Pseudomonas putida PP_0747 (Hypoxanthine phosphoribosyltransferase, putative) [Q88PV1]

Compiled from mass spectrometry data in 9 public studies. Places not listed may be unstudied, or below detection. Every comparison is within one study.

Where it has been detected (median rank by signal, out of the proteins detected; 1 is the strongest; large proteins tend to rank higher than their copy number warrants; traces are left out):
  cultured cells | #1200 of 2100 (9 studies, middle half 1200 to 1300)

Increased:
  CRISPRi PP_0368+PP_0751+PP_0812 vs control strain, in Pseudomonas putida KT2440 CRISPRi strains engineered for isoprenol production: 2.2× (n=3)

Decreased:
  gacA deletion vs parent strain, in engineered Pseudomonas putida KT2440 strain 2162 cells: 2× (n=4)
  acetate vs glucose as carbon source, in Pseudomonas putida KT2440 wild-type strain cultures: 11× (n=3)
  30 mM NaF vs no NaF in PP_3125 deletion, in Pseudomonas putida KT2440 cells in early exponential growth: 1.7× (n=3)
  0.2 mM NaF vs no NaF in crcB deletion, in Pseudomonas putida KT2440 cells in early exponential growth: 2× (n=3)
  50 uM PQQ vs DMSO, start-phase culture, in Pseudomonas putida KT2440 cells: 1.8× (n=4)